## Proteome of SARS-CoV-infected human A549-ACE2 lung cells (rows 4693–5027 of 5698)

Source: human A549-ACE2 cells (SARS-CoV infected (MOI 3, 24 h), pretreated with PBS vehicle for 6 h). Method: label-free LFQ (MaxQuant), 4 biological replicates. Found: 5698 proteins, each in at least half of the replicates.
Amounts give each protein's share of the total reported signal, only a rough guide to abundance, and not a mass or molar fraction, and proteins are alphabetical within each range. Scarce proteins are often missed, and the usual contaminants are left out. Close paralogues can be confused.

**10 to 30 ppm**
* AARS2
* ACSF2
* ACSF3
* ACSL1
* ACVR1
* ADGRG6
* AKAP17A
* ALDH5A1
* ALG11
* ALG9
* ALKBH1
* ANKRD17
* ANKRD27
* AP1G2
* AP5S1
* ARHGEF12
* ARID4B
* ARIH2
* ASAP1
* ASMTL
* ATG12
* ATG13
* ATG2A
* ATG2B
* ATP2C1
* ATP7A
* AVEN
* BAG4
* BCAM
* BCR
* BET1L
* BIRC5
* BRD7
* BSDC1
* C12orf57
* C18orf32
* C1orf122
* C2orf69
* CAMK1D
* CASKIN2
* CASP2
* CCDC59
* CCDC90B
* CCN1
* CCNB2
* CDK5RAP1
* CENPF
* CEP131
* CEP164
* CEP20
* CFAP20
* CHD3
* CHD8
* CHID1
* CIC
* CNNM3
* COQ3
* COX19
* CP
* CPEB4
* CRELD2
* DAXX
* DCAKD
* DDR1
* DDX55
* DHX32
* DHX33
* DHX8
* DICER1
* DIPK2A
* DLGAP5
* DPP7
* DSN1
* DTWD2
* EHHADH
* EIF4EBP2
* ELF1
* ELOA
* ELP3
* ELP4
* ELP6
* EMC10
* ENDOG
* EP400
* EPB41
* EPHB4
* EPHX2
* ERCC3
* ERICH5
* EXOC6
* EXOG
* F8A1
* FAM83D
* FAS
* FBXL18
* FBXO17
* FBXO3
* FBXO30
* FHIP2A
* FNDC3A
* FZD2
* GAN
* GATB
* GGPS1
* GID8
* GLE1
* GLTP
* GOLGA7
* GON7
* GOSR2
* GPATCH1
* GPR108
* GPRIN3
* GTF2H1
* HFE
* HIRIP3
* HMMR
* HPS3
* HSD17B7
* HSDL1
* HTT
* ID1
* IFT172
* IGFBP1
* IGSF3
* INTS1
* INTS6
* IRS2
* ITSN2
* JMJD1C
* KAT7
* KHDC4
* KIF1C
* KIF2C
* KLC4
* KLF13
* KLF5
* KLHL11
* KMT2B
* KMT2D
* LBH
* LIN9
* LPCAT3
* LPGAT1
* LRCH3
* LRRC41
* LRRC8D
* MALT1
* MAN1A2
* MAP3K2
* MAPK8
* MAPRE3
* MAPT
* MARK3
* MARS2
* MASTL
* MBD2
* MCAT
* MCCC1
* MCEE
* MDP1
* MED20
* MEN1
* METTL15
* METTL2B/METTL2A
* MGMT
* MIEF1
* MIER1
* MKLN1
* MLLT3
* MPLKIP
* MRGBP
* MRPL18
* MRPL52
* MRTFA
* MT-ND1
* MYO19
* MYO9B
* MZT2B
* NADSYN1
* NAF1
* NANP
* NCS1
* NDUFAF1
* NECAP1
* NEDD1
* NF1
* NFKBIA
* NGLY1
* NKAP
* NOTCH3
* NSD3
* NSMCE4A
* NSUN4
* NTAQ1
* NUB1
* NUP42
* NXT2/NXT1
* OTUD7B/OTUD7A
* PAK1
* PANK4
* PBX1
* PCDH9
* PDPK1/PDPK2P
* PHC2
* PHF14
* PHF23
* PHF3
* PHKG2
* PIAS1
* PIP4K2A
* PKP4
* PLBD2
* POLR2K
* POLR3E
* POLR3F
* POM121
* POMK
* PON3
* POP7
* POU2F1/POU2F2
* PPM1H
* PPP1R18
* PPP2R5A
* PRPF39
* PRRC2B
* PRUNE1
* PSEN1
* PTBP2
* PTPRK
* PTRH1
* QPCTL
* RAB24
* RAB3IL1
* RABEP1
* RABEP2
* RABGEF1
* RAD18
* RANBP9
* RAPGEF6
* RASSF2
* RBM15B
* RBM33
* RDH13
* RFC1
* RIN1
* RIPK2
* RNASEH1
* RNF170
* RNF19A
* RNF31
* RNGTT
* RPS19BP1
* RRM2B
* RWDD4
* SDC4
* SGF29
* SGPP1
* SHQ1
* SLC11A2
* SLC12A4
* SLMAP
* SMAD5
* SMPD2
* SNX33
* SNX4
* SPATA20
* SPIN1
* SPINDOC
* STAT2
* STBD1
* STK32C
* STX18
* SUGP1
* SULT1A1/SULT1A2
* SYNJ2
* TAB1
* TAF6
* TAMM41
* TAOK3
* TDP1
* TENT4B
* THNSL1
* THTPA
* THYN1
* TJP3
* TLE5
* TM7SF3
* TMEM115
* TMEM132A
* TMEM209
* TMEM223
* TMEM87B
* TNPO2
* TNS4
* TOM1L2
* TOP3A
* TRABD
* TRAPPC11
* TRIM24
* TRIM26
* TSC22D2
* TSEN2
* TSEN54
* TSPYL5
* TUT7
* UBAP1
* UBXN8
* UNK
* UPK1B
* UQCC1
* USP13
* USP16
* UTP23
* VPS11
* VPS13A
* VPS36
* VPS41
* VPS50
* VSIR
* VWA8
* WIPI2
* WIZ
* WWOX
* XPO4
* XRCC4
* XRN1
* YAF2
* ZBTB7B
* ZFYVE16
* ZMYM2
* ZNF143
* ZNF592
* ZNF830
* ZNHIT2